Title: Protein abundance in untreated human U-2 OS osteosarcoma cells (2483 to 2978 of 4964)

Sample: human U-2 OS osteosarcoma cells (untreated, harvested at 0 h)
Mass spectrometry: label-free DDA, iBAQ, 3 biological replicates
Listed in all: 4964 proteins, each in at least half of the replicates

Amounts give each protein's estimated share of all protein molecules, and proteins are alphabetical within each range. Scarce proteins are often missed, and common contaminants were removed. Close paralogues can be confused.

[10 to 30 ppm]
AARSD1 (Alanyl-tRNA editing protein Aarsd1)
ABAT (4-aminobutyrate aminotransferase, mitochondrial)
ABHD11 (sn-1-specific diacylglycerol lipase ABHD11)
ABHD12 (Lysophosphatidylserine lipase ABHD12)
ACP2 (Lysosomal acid phosphatase)
ACSL4 (Long-chain-fatty-acid--CoA ligase 4)
ACTR10 (Actin-related protein 10)
AGO2 (Protein argonaute-2)
AGPAT1 (1-acyl-sn-glycerol-3-phosphate acyltransferase alpha)
AIP (AH receptor-interacting protein)
AKAP8 (A-kinase anchor protein 8)
AKR1C3 (Aldo-keto reductase family 1 member C3)
AKR7A2 (Aflatoxin B1 aldehyde reductase member 2)
AKT1 (RAC-alpha serine/threonine-protein kinase)
ALG2 (Alpha-1,3/1,6-mannosyltransferase ALG2)
ALG9 (Alpha-1,2-mannosyltransferase ALG9)
ALKBH5 (RNA demethylase ALKBH5)
AP2A2 (AP-2 complex subunit alpha-2)
AP3B1 (AP-3 complex subunit beta-1)
AP3D1 (AP-3 complex subunit delta-1)
APTX (Aprataxin)
ARFGAP2 (ADP-ribosylation factor GTPase-activating protein 2)
ARL2 (ADP-ribosylation factor-like protein 2)
ARMC10 (Armadillo repeat-containing protein 10)
ARV1 (Protein ARV1)
ASF1A (Histone chaperone ASF1A)
ASH2L (Set1/Ash2 histone methyltransferase complex subunit ASH2)
ATP6V1D (V-type proton ATPase subunit D)
ATP6V1H (V-type proton ATPase subunit H)
BAX (Apoptosis regulator BAX)
BCAM (Basal cell adhesion molecule)
BCAP29 (B-cell receptor-associated protein 29)
BCAT2 (Branched-chain-amino-acid aminotransferase, mitochondrial)
BCKDK (Branched-chain alpha-ketoacid dehydrogenase kinase)
BCS1L (Mitochondrial chaperone BCS1)
BLOC1S6 (Biogenesis of lysosome-related organelles complex 1 subunit 6)
BPNT1 (3'(2'),5'-bisphosphate nucleotidase 1)
BRCC3 (Lys-63-specific deubiquitinase BRCC36)
BROX (BRO1 domain-containing protein BROX)
C11orf68 (UPF0696 protein C11orf68)
C19orf25 (UPF0449 protein C19orf25)
C2orf69 (Mitochondrial protein C2orf69)
CADM3 (Cell adhesion molecule 3)
CADM4 (Cell adhesion molecule 4)
CAPG (Macrophage-capping protein)
CARM1 (Histone-arginine methyltransferase CARM1)
CASK (Peripheral plasma membrane protein CASK)
CAST (Calpastatin)
CCDC12 (Coiled-coil domain-containing protein 12)
CCDC6 (Coiled-coil domain-containing protein 6)
CCN1 (CCN family member 1)
CCNH (Cyclin-H)
CD40 (Tumor necrosis factor receptor superfamily member 5)
CD82 (CD82 antigen)
CDC23 (Cell division cycle protein 23 homolog)
CDC27 (Cell division cycle protein 27 homolog)
CDC45 (Cell division control protein 45 homolog)
CDC73 (Parafibromin)
CDH13 (Cadherin-13)
CDK11B/CDK11A (Cyclin-dependent kinase 11B)
CDK2AP1 (Cyclin-dependent kinase 2-associated protein 1)
CDK6 (Cyclin-dependent kinase 6)
CFAP20 (Cilia- and flagella-associated protein 20)
CHAF1B (Chromatin assembly factor 1 subunit B)
CHAMP1 (Chromosome alignment-maintaining phosphoprotein 1)
CHMP4A (Charged multivesicular body protein 4a)
CIAO2A (Cytosolic iron-sulfur assembly component 2A)
CKB (Creatine kinase B-type)
CKS2 (Cyclin-dependent kinases regulatory subunit 2)
CLDN9/CLDN6/CLDN3 (Claudin-9)
CLUH (Clustered mitochondria protein homolog)
CNOT1 (CCR4-NOT transcription complex subunit 1)
COA1 (Cytochrome c oxidase assembly factor 1 homolog)
COA7 (Cytochrome c oxidase assembly factor 7)
COMMD1 (COMM domain-containing protein 1)
COMMD3 (COMM domain-containing protein 3)
COMMD8 (COMM domain-containing protein 8)
COPS7B (COP9 signalosome complex subunit 7b)
CORO7 (Coronin-7)
CPSF2 (Cleavage and polyadenylation specificity factor subunit 2)
CRELD2 (Protein disulfide isomerase CRELD2)
CSTF2T (Cleavage stimulation factor subunit 2 tau variant)
CUL1 (Cullin-1)
CUL3 (Cullin-3)
CUSTOS (Protein CUSTOS)
DCAKD (Dephospho-CoA kinase domain-containing protein)
DCTN5 (Dynactin subunit 5)
DCUN1D1 (DCN1-like protein 1)
DDX10 (Probable ATP-dependent RNA helicase DDX10)
DDX20 (Probable ATP-dependent RNA helicase DDX20)
DDX49 (Probable ATP-dependent RNA helicase DDX49)
DEGS1 (Sphingolipid delta(4)-desaturase DES1)
DERA (Deoxyribose-phosphate aldolase)
DHFR (Dihydrofolate reductase)
DHX16 (Pre-mRNA-splicing factor ATP-dependent RNA helicase DHX16)
DIAPH1 (Protein diaphanous homolog 1)
DMAP1 (DNA methyltransferase 1-associated protein 1)
DNAJB12 (DnaJ homolog subfamily B member 12)
DNAJC19 (Mitochondrial import inner membrane translocase subunit TIM14)
DNASE2 (Deoxyribonuclease-2-alpha)
DNM2 (Dynamin-2)
DOHH (Deoxyhypusine hydroxylase)
DOLPP1 (Dolichyldiphosphatase 1)
DPP7 (Dipeptidyl peptidase 2)
DSG2 (Desmoglein-2)
DTX3L (E3 ubiquitin-protein ligase DTX3L)
DYNC1LI2 (Cytoplasmic dynein 1 light intermediate chain 2)
EARS2 (Nondiscriminating glutamyl-tRNA synthetase EARS2, mitochondrial)
ECE1 (Endothelin-converting enzyme 1)
EED (Polycomb protein EED)
EHD4 (EH domain-containing protein 4)
EIF1B (Eukaryotic translation initiation factor 1b)
EMC4 (ER membrane protein complex subunit 4)
EPB41L5 (Band 4.1-like protein 5)
EPHB2 (Ephrin type-B receptor 2)
EPM2AIP1 (EPM2A-interacting protein 1)
ERAP1 (Endoplasmic reticulum aminopeptidase 1)
ERBIN (Erbin)
ERC1 (ELKS/Rab6-interacting/CAST family member 1)
ERCC4 (DNA repair endonuclease XPF)
ERLEC1 (Endoplasmic reticulum lectin 1)
FAM3C (Protein FAM3C)
FAM83H (Protein FAM83H)
FANCI (Fanconi anemia group I protein)
FBXO22 (F-box only protein 22)
FKBP5 (Peptidyl-prolyl cis-trans isomerase FKBP5)
FLOT2 (Flotillin-2)
FNBP4 (Formin-binding protein 4)
FOSL2 (Fos-related antigen 2)
FTO (Alpha-ketoglutarate-dependent dioxygenase FTO)
FTSJ1 (tRNA (cytidine(32)/guanosine(34)-2'-O)-methyltransferase)
FUNDC2 (FUN14 domain-containing protein 2)
FXN (Frataxin, mitochondrial)
G6PC3 (Glucose-6-phosphatase 3)
GALC (Galactocerebrosidase)
GALNT7 (N-acetylgalactosaminyltransferase 7)
GBF1 (Golgi-specific brefeldin A-resistance guanine nucleotide exchange factor 1)
GCA (Grancalcin)
GDAP1 (Ganglioside-induced differentiation-associated protein 1)
GEMIN4 (Gem-associated protein 4)
GFER (FAD-linked sulfhydryl oxidase ALR)
GGCT (Gamma-glutamylcyclotransferase)
GIGYF2 (GRB10-interacting GYF protein 2)
GINS4 (DNA replication complex GINS protein SLD5)
GLIPR2 (Golgi-associated plant pathogenesis-related protein 1)
GLOD4 (Glyoxalase domain-containing protein 4)
GLYR1 (Cytokine-like nuclear factor N-PAC)
GMPPB (Mannose-1-phosphate guanylyltransferase catalytic subunit beta)
GNA13 (Guanine nucleotide-binding protein subunit alpha-13)
GOLGA2 (Golgin subfamily A member 2)
GOSR1 (Golgi SNAP receptor complex member 1)
GOSR2 (Golgi SNAP receptor complex member 2)
GPAA1 (GPI-anchor transamidase component GPAA1)
GPATCH4 (G patch domain-containing protein 4)
GPHN (Gephyrin)
GPKOW (G-patch domain and KOW motifs-containing protein)
GSDMD (Gasdermin-D)
GSDME (Gasdermin-E)
GSTT1 (Glutathione S-transferase theta-1)
GTF2E1 (General transcription factor IIE subunit 1)
GTF2H4 (General transcription factor IIH subunit 4)
GTF3C1 (General transcription factor 3C polypeptide 1)
GTF3C5 (General transcription factor 3C polypeptide 5)
GTPBP10 (GTP-binding protein 10)
GUCY1B2 (Guanylate cyclase soluble subunit beta-2)
GXYLT1 (Glucoside xylosyltransferase 1)
GYG1 (Glycogenin-1)
HK2 (Hexokinase-2)
HPCAL1 (Hippocalcin-like protein 1)
HSDL1 (Inactive hydroxysteroid dehydrogenase-like protein 1)
HSF1 (Heat shock factor protein 1)
HSPA13 (Heat shock 70 kDa protein 13)
ICMT (Protein-S-isoprenylcysteine O-methyltransferase)
IMP4 (U3 small nucleolar ribonucleoprotein protein IMP4)
INTS13 (Integrator complex subunit 13)
IPO11 (Importin-11)
ISCU (Iron-sulfur cluster assembly enzyme ISCU)
ITGA5 (Integrin alpha-5)
IVD (Isovaleryl-CoA dehydrogenase, mitochondrial)
IWS1 (Protein IWS1 homolog)
JUN (Transcription factor Jun)
JUND (Transcription factor JunD)
KALRN (Kalirin)
KCTD5 (BTB/POZ domain-containing protein KCTD5)
KDM1A (Lysine-specific histone demethylase 1A)
KHDRBS3 (KH domain-containing, RNA-binding, signal transduction-associated protein 3)
KIAA1328 (Protein hinderin)
KIF11 (Kinesin-like protein KIF11)
KIF4A (Chromosome-associated kinesin KIF4A)
KLC1 (Kinesin light chain 1)
KNOP1 (Lysine-rich nucleolar protein 1)
KRAS (GTPase KRas)
KRI1 (Protein KRI1 homolog)
L2HGDH (L-2-hydroxyglutarate dehydrogenase, mitochondrial)
LAMC1 (Laminin subunit gamma-1)
LANCL2 (LanC-like protein 2)
LIG1 (DNA ligase 1)
LIG3 (DNA ligase 3)
LMF2 (Lipase maturation factor 2)
LRRC40 (Leucine-rich repeat-containing protein 40)
LSM12 (Protein LSM12)
LSM14B (Protein LSM14 homolog B)
LUZP1 (Leucine zipper protein 1)
MACROD1 (ADP-ribose glycohydrolase MACROD1)
MAD1L1 (Mitotic spindle assembly checkpoint protein MAD1)
MALSU1 (Mitochondrial assembly of ribosomal large subunit protein 1)
MAN2B1 (Lysosomal alpha-mannosidase)
MAP2K3 (Dual specificity mitogen-activated protein kinase kinase 3)
MAPK14 (Mitogen-activated protein kinase 14)
MAPKAPK3 (MAP kinase-activated protein kinase 3)
MAPRE3 (Microtubule-associated protein RP/EB family member 3)
MBD2 (Methyl-CpG-binding domain protein 2)
MEAF6 (Chromatin modification-related protein MEAF6)
MECP2 (Methyl-CpG-binding protein 2)
MECR (Enoyl-[acyl-carrier-protein] reductase, mitochondrial)
MED10 (Mediator of RNA polymerase II transcription subunit 10)
MED11 (Mediator of RNA polymerase II transcription subunit 11)
MED19 (Mediator of RNA polymerase II transcription subunit 19)
MFN2 (Mitofusin-2)
MGAT2 (Alpha-1,6-mannosyl-glycoprotein 2-beta-N-acetylglucosaminyltransferase)
MICU2 (Calcium uptake protein 2, mitochondrial)
MKI67 (Proliferation marker protein Ki-67)
MPC2 (Mitochondrial pyruvate carrier 2)
MPHOSPH6 (M-phase phosphoprotein 6)
MPRIP (Myosin phosphatase Rho-interacting protein)
MRGBP (MRG/MORF4L-binding protein)
MRM1 (rRNA methyltransferase 1, mitochondrial)
MRPL2 (Large ribosomal subunit protein uL2m)
MRPL24 (Large ribosomal subunit protein uL24m)
MRPL52 (Large ribosomal subunit protein mL52)
MRPL58 (Large ribosomal subunit protein mL62)
MRPS10 (Small ribosomal subunit protein uS10m)
MRPS18A (Large ribosomal subunit protein mL66)
MRPS21 (Small ribosomal subunit protein bS21m)
MRPS28 (Small ribosomal subunit protein bS1m)
MRPS30 (Large ribosomal subunit protein mL65)
MSRA (Mitochondrial peptide methionine sulfoxide reductase)
MT-CYB (Cytochrome b)
MT-ND1 (NADH-ubiquinone oxidoreductase chain 1)
MT-ND5 (NADH-ubiquinone oxidoreductase chain 5)
MTIF2 (Translation initiation factor IF-2, mitochondrial)
MXRA8 (Matrix remodeling-associated protein 8)
MYEF2 (Myelin expression factor 2)
NADK2 (NAD kinase 2, mitochondrial)
NARS2 (Asparaginyl-tRNA synthetase)
NAT14 (Probable N-acetyltransferase 14)
NBN (Nibrin)
NCAPG (Condensin complex subunit 3)
NCOA5 (Nuclear receptor coactivator 5)
NCSTN (Nicastrin)
NDC1 (Nucleoporin NDC1)
NDUFA3 (NADH dehydrogenase [ubiquinone] 1 alpha subcomplex subunit 3)
NDUFAF4 (NADH dehydrogenase [ubiquinone] 1 alpha subcomplex assembly factor 4)
NDUFB1 (NADH dehydrogenase [ubiquinone] 1 beta subcomplex subunit 1)
NELFA (Negative elongation factor A)
NELFCD (Negative elongation factor C/D)
NEU1 (Sialidase-1)
NFKB2 (Nuclear factor NF-kappa-B p100 subunit)
NFYC (Nuclear transcription factor Y subunit gamma)
NHERF1 (Na(+)/H(+) exchange regulatory cofactor NHE-RF1)
NIBAN2 (Protein Niban 2)
NIF3L1 (NIF3-like protein 1)
NME4 (Nucleoside diphosphate kinase, mitochondrial)
NOB1 (RNA-binding protein NOB1)
NOL7 (U3 small nucleolar RNA-associated protein NOL7)
NOP14 (Nucleolar protein 14)
NPC1 (NPC intracellular cholesterol transporter 1)
NRDC (Nardilysin)
NT5DC1 (5'-nucleotidase domain-containing protein 1)
NTHL1 (Endonuclease III-like protein 1)
NUDCD1 (NudC domain-containing protein 1)
NUDT16L1 (Tudor-interacting repair regulator protein)
NUF2 (Kinetochore protein Nuf2)
NUFIP2 (FMR1-interacting protein NUFIP2)
NUP153 (Nuclear pore complex protein Nup153)
NUP188 (Nucleoporin NUP188)
ODR4 (Protein odr-4 homolog)
ORC4 (Origin recognition complex subunit 4)
OSBPL8 (Oxysterol-binding protein-related protein 8)
OSGEP (tRNA N6-adenosine threonylcarbamoyltransferase)
OXA1L (Mitochondrial inner membrane protein OXA1L)
P3H3 (Prolyl 3-hydroxylase 3)
PACSIN2 (Protein kinase C and casein kinase substrate in neurons protein 2)
PACSIN3 (Protein kinase C and casein kinase substrate in neurons protein 3)
PALM2AKAP2 (PALM2-AKAP2 fusion protein)
PANX1 (Pannexin-1)
PARN (Poly(A)-specific ribonuclease PARN)
PARVA (Alpha-parvin)
PDF (Peptide deformylase, mitochondrial)
PDHX (Pyruvate dehydrogenase protein X component, mitochondrial)
PDIA5 (Protein disulfide-isomerase A5)
PDZD11 (PDZ domain-containing protein 11)
PEF1 (Peflin)
PEX16 (Peroxisomal membrane protein PEX16)
PEX5 (Peroxisomal targeting signal 1 receptor)
PGM2L1 (Glucose 1,6-bisphosphate synthase)
PGM3 (Phosphoacetylglucosamine mutase)
PHPT1 (14 kDa phosphohistidine phosphatase)
PI4K2A (Phosphatidylinositol 4-kinase type 2-alpha)
PIGK (GPI-anchor transamidase)
PIGU (GPI-anchor transamidase component PIGU)
PIN1 (Peptidyl-prolyl cis-trans isomerase NIMA-interacting 1)
PIP4P1 (Type 1 phosphatidylinositol 4,5-bisphosphate 4-phosphatase)
PITHD1 (PITH domain-containing protein 1)
PKP2 (Plakophilin-2)
PLBD2 (Putative phospholipase B-like 2)
PLGRKT (Plasminogen receptor (KT))
PLIN2 (Perilipin-2)
PML (Protein PML)
PMM2 (Phosphomannomutase 2)
PNKP (Bifunctional polynucleotide phosphatase/kinase)
PNPO (Pyridoxine-5'-phosphate oxidase)
PODXL (Podocalyxin)
POGLUT3 (Protein O-glucosyltransferase 3)
POLD1 (DNA polymerase delta catalytic subunit)
POLD2 (DNA polymerase delta subunit 2)
POLR1D (DNA-directed RNA polymerases I and III subunit RPAC2)
POLR1H (DNA-directed RNA polymerase I subunit RPA12)
POLR2A (DNA-directed RNA polymerase II subunit RPB1)
POMK (Protein O-mannose kinase)
PPA2 (Inorganic pyrophosphatase 2, mitochondrial)
PPAT (Amidophosphoribosyltransferase)
PPFIBP1 (Liprin-beta-1)
PPHLN1 (Periphilin-1)
PPIL4 (Peptidyl-prolyl cis-trans isomerase-like 4)
PPM1A (Protein phosphatase 1A)
PPM1F (Protein phosphatase 1F)
PPP1R10 (Serine/threonine-protein phosphatase 1 regulatory subunit 10)
PPP2R1B (Serine/threonine-protein phosphatase 2A 65 kDa regulatory subunit A beta isoform)
PPP4R3B (Serine/threonine-protein phosphatase 4 regulatory subunit 3B)
PPP6C (Serine/threonine-protein phosphatase 6 catalytic subunit)
PRAME (Melanoma antigen preferentially expressed in tumors)
PRC1 (Protein regulator of cytokinesis 1)
PRIM1 (DNA primase small subunit)
PRIM2 (DNA primase large subunit)
PRKAB2 (5'-AMP-activated protein kinase subunit beta-2)
PRKAG1 (5'-AMP-activated protein kinase subunit gamma-1)
PRKCI (Protein kinase C iota type)
PRRC2A (Protein PRRC2A)
PRRC2C (Protein PRRC2C)
PSMB10 (Proteasome subunit beta type-10)
PSMB9 (Proteasome subunit beta type-9)
PSME3IP1 (PSME3-interacting protein)
PSMG4 (Proteasome assembly chaperone 4)
PSPH (Phosphoserine phosphatase)
PTBP3 (Polypyrimidine tract-binding protein 3)
PTK7 (Inactive tyrosine-protein kinase 7)
PTPMT1 (Phosphatidylglycerophosphatase and protein-tyrosine phosphatase 1)
PTRH1 (Peptidyl-tRNA hydrolase)
PUS7 (Pseudouridylate synthase 7 homolog)
PYGL (Glycogen phosphorylase, liver form)
PYM1 (Partner of Y14 and mago)
QSOX2 (Sulfhydryl oxidase 2)
QTRT1 (Queuine tRNA-ribosyltransferase catalytic subunit 1)
RAB11A (Ras-related protein Rab-11A)
RAB23 (Ras-related protein Rab-23)
RAB32 (Ras-related protein Rab-32)
RAD23A (UV excision repair protein RAD23 homolog A)
RAP1GDS1 (Rap1 GTPase-GDP dissociation stimulator 1)
RBIS (Ribosomal biogenesis factor)
RBM15 (RNA-binding protein 15)
RBM19 (Probable RNA-binding protein 19)
RBM27 (RNA-binding protein 27)
RBMS1 (RNA-binding motif, single-stranded-interacting protein 1)
RCC1L (RCC1-like G exchanging factor-like protein)
RCOR1 (REST corepressor 1)
RELA (Transcription factor p65)
RELL1 (RELT-like protein 1)
RETREG2 (Reticulophagy regulator 2)
RFC1 (Replication factor C subunit 1)
RFTN1 (Raftlin)
RIC8A (Chaperone Ric-8A)
RIOK2 (Serine/threonine-protein kinase RIO2)
RMC1 (Regulator of MON1-CCZ1 complex)
RNASEH2C (Ribonuclease H2 subunit C)
ROCK2 (Rho-associated protein kinase 2)
RPAP3 (RNA polymerase II-associated protein 3)
RPP40 (Ribonuclease P protein subunit p40)
RRAGA (Ras-related GTP-binding protein A)
RRAS2 (Ras-related protein R-Ras2)
RRM2B (Ribonucleoside-diphosphate reductase subunit M2 B)
RRP15 (RRP15-like protein)
RRP8 (Ribosomal RNA-processing protein 8)
RSL24D1 (Probable ribosome biogenesis protein RLP24)
RTCA (RNA 3'-terminal phosphate cyclase)
RTN1 (Reticulon-1)
RUSF1 (RUS family member 1)
SAFB2 (Scaffold attachment factor B2)
SAP30 (Histone deacetylase complex subunit SAP30)
SCAF4 (SR-related and CTD-associated factor 4)
SCAMP4 (Secretory carrier-associated membrane protein 4)
SDAD1 (Protein SDA1 homolog)
SEC23IP (SEC23-interacting protein)
SEC63 (Translocation protein SEC63 homolog)
SERPINB1 (Leukocyte elastase inhibitor)
SERPINB6 (Serpin B6)
SH3GLB1 (Endophilin-B1)
SH3KBP1 (SH3 domain-containing kinase-binding protein 1)
SHC1 (SHC-transforming protein 1)
SLAIN2 (SLAIN motif-containing protein 2)
SLC12A2 (Solute carrier family 12 member 2)
SLC25A22 (Mitochondrial glutamate carrier 1)
SLC25A32 (Solute carrier family 25 member 32)
SLC27A4 (Long-chain fatty acid transport protein 4)
SLC30A1 (Proton-coupled zinc antiporter SLC30A1)
SLC35B2 (Adenosine 3'-phospho 5'-phosphosulfate transporter 1)
SLC35E1 (Solute carrier family 35 member E1)
SLC35F2 (Solute carrier family 35 member F2)
SLC5A3 (Sodium/myo-inositol cotransporter)
SMAD3 (Mothers against decapentaplegic homolog 3)
SMAGP (Small cell adhesion glycoprotein)
SMAP1 (Stromal membrane-associated protein 1)
SMARCA1 (SWI/SNF-related matrix-associated actin-dependent regulator of chromatin subfamily A member 1)
SMG9 (Nonsense-mediated mRNA decay factor SMG9)
SMPD4 (Sphingomyelin phosphodiesterase 4)
SNCA (Alpha-synuclein)
SNTB2 (Beta-2-syntrophin)
SNX9 (Sorting nexin-9)
SPAG7 (Sperm-associated antigen 7)
SRRM2 (Serine/arginine repetitive matrix protein 2)
SSU72 (RNA polymerase II subunit A C-terminal domain phosphatase SSU72)
STAG1 (Cohesin subunit SA-1)
STK24 (Serine/threonine-protein kinase 24)
STRN3 (Striatin-3)
STX6 (Syntaxin-6)
STX8 (Syntaxin-8)
STXBP3 (Syntaxin-binding protein 3)
SUGP2 (SURP and G-patch domain-containing protein 2)
SUPT6H (Transcription elongation factor SPT6)
SURF6 (Surfeit locus protein 6)
TAP1 (Antigen peptide transporter 1)
TAP2 (Antigen peptide transporter 2)
TBC1D10B (TBC1 domain family member 10B)
TBP/TBPL2 (TATA-box-binding protein)
TCIRG1 (V-type proton ATPase 116 kDa subunit a 3)
TERF2 (Telomeric repeat-binding factor 2)
TFB1M (Dimethyladenosine transferase 1, mitochondrial)
TGFB1 (Transforming growth factor beta-1 proprotein)
TGIF2LX (Homeobox protein TGIF2LX)
THOC2 (THO complex subunit 2)
THOC3 (THO complex subunit 3)
TIMM10 (Mitochondrial import inner membrane translocase subunit Tim10)
TIMMDC1 (Complex I assembly factor TIMMDC1, mitochondrial)
TJP1 (Tight junction protein 1)
TJP2 (Tight junction protein 2)
TMEM201 (Transmembrane protein 201)
TMT1B (Thiol S-methyltransferase TMT1B)
TMUB1 (Transmembrane and ubiquitin-like domain-containing protein 1)
TNKS1BP1 (182 kDa tankyrase-1-binding protein)
TNPO2 (Transportin-2)
TNPO3 (Transportin-3)
TOMM7 (Mitochondrial import receptor subunit TOM7 homolog)
TP53RK (EKC/KEOPS complex subunit TP53RK)
TRAPPC3 (Trafficking protein particle complex subunit 3)
TRIP10 (Cdc42-interacting protein 4)
TRIP12 (E3 ubiquitin-protein ligase TRIP12)
TRMT1L (tRNA (guanine(27)-N(2))-dimethyltransferase)
TRMT5 (tRNA (guanine(37)-N(1))-methyltransferase)
TRMT6 (tRNA (adenine(58)-N(1))-methyltransferase non-catalytic subunit TRM6)
TSEN15 (tRNA-splicing endonuclease subunit Sen15)
TSG101 (Tumor susceptibility gene 101 protein)
TTC4 (Tetratricopeptide repeat protein 4)
UAP1 (UDP-N-acetylhexosamine pyrophosphorylase)
UBA6 (Ubiquitin-like modifier-activating enzyme 6)
UBLCP1 (Ubiquitin-like domain-containing CTD phosphatase 1)
UBXN7 (UBX domain-containing protein 7)
UCHL5 (Ubiquitin carboxyl-terminal hydrolase isozyme L5)
UCK2 (Uridine-cytidine kinase 2)
UFC1 (Ubiquitin-fold modifier-conjugating enzyme 1)
UFSP2 (Ufm1-specific protease 2)
UNC45A (Protein unc-45 homolog A)
URB2 (Unhealthy ribosome biogenesis protein 2 homolog)
USP22 (Ubiquitin carboxyl-terminal hydrolase 22)
USP3 (Ubiquitin carboxyl-terminal hydrolase 3)
UTP20 (Small subunit processome component 20 homolog)
UTP23 (rRNA-processing protein UTP23 homolog)
UTP25 (U3 small nucleolar RNA-associated protein 25 homolog)
UTP6 (U3 small nucleolar RNA-associated protein 6 homolog)
UXS1 (UDP-glucuronic acid decarboxylase 1)
VAC14 (Protein VAC14 homolog)
VEZF1 (Vascular endothelial zinc finger 1)
VPS45 (Vacuolar protein sorting-associated protein 45)
VPS4B (Vacuolar protein sorting-associated protein 4B)
WASF2 (Actin-binding protein WASF2)
WDR33 (pre-mRNA 3' end processing protein WDR33)
WTAP (Pre-mRNA-splicing regulator WTAP)
XAB2 (Pre-mRNA-splicing factor SYF1)
XPOT (Exportin-T)
XRCC1 (DNA repair protein XRCC1)
YLPM1 (YLP motif-containing protein 1)
YY1/YY2 (Transcriptional repressor protein YY1)
ZC3H11A (Zinc finger CCCH domain-containing protein 11A)
ZC3H18 (Zinc finger CCCH domain-containing protein 18)
ZC3H4 (Zinc finger CCCH domain-containing protein 4)
ZFP91 (E3 ubiquitin-protein ligase ZFP91)
ZNF598 (E3 ubiquitin-protein ligase ZNF598)